== HNRNPC – Heterogeneous nuclear ribonucleoprotein C in Equus caballus [A0A3Q2I630] ==

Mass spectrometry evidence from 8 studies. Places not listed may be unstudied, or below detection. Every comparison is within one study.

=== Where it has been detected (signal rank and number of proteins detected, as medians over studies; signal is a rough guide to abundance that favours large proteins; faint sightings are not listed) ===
* endometrium — #140 of 2000 (1 study)
* articular cartilage — #260 of 3000 (1 study)
* superficial digital flexor tendon — #340 of 4600 (1 study)
* common digital extensor tendon — #370 of 3800 (1 study)
* deep digital flexor tendon — #400 of 3900 (1 study)
* yolk sac fluid — #240 of 660 (1 study)
* dental pulp — #400 of 880 (1 study)
* myofibroblasts — #1100 of 3200 (1 study)
* left atrium — #1300 of 2800 (2 studies, 1300 to 1400)
* right atrium — #1400 of 3000 (1 study)
* left ventricle — #1500 of 2700 (1 study)